Title: Staphylococcus aureus pgcA (Phosphoglucomutase)

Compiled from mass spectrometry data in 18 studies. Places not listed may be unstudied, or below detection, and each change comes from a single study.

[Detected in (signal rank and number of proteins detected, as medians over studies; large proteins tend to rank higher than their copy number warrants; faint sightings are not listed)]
- cultured cells  no. 500 of 1400 (17 studies, middle half 440 to 660)

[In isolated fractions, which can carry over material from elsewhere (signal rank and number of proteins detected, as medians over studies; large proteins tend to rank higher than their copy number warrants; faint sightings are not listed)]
- cultured cells, culture medium  no. 240 of 800 (1 study)

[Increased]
- Staphylococcus aureus strain BPH2760 cultured cells; pooled human serum (2 h) vs RPMI 1640 medium (2 h): 1.5× (n=6)
- Staphylococcus aureus strain BPH2819 cultured cells; pooled human serum (2 h) vs RPMI 1640 medium (2 h): 1.6× (n=6)
- ciprofloxacin-resistant Staphylococcus aureus (strain NCTC 8325 background); A549 cell infection environment vs TSB medium: 1.7× (n=3)
- ciprofloxacin-sensitive Staphylococcus aureus (strain NCTC 8325 background); A549 cell infection environment vs TSB medium: 1.7× (n=3)
- Staphylococcus aureus USA300 JE2 strains grown in Mueller-Hinton broth; monensin-resistant mutant 2 vs susceptible parent strain: 1.3× (n=2)
- Staphylococcus aureus USA300 JE2 strains grown in Mueller-Hinton broth; monensin-resistant mutant 4 vs susceptible parent strain: 1.3× (n=2)
- cells of Staphylococcus aureus USA300 LAC grown in TSB; 6 h vs 3 h of growth: 1.6× (n=4)
- cells of Staphylococcus aureus USA300 LAC grown in TSB; 16 h vs 3 h of growth: 1.9× (n=4)
- secreted proteins from Staphylococcus aureus USA300 LAC cultures grown in TSB; 16 h vs 3 h of growth: 3.2× (n=4)
- Staphylococcus aureus JE2 (MRSA) cultures grown on agar; growth on bovine serum vs growth on BHI: 2× (n=5)

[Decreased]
- Staphylococcus aureus JE2 (MRSA) cultures grown on agar; growth in milk vs growth on BHI: 2.6× (n=5)
- Staphylococcus aureus JE2 (MRSA) cultures grown on agar; growth in milk vs growth on bovine serum: 5× (n=5)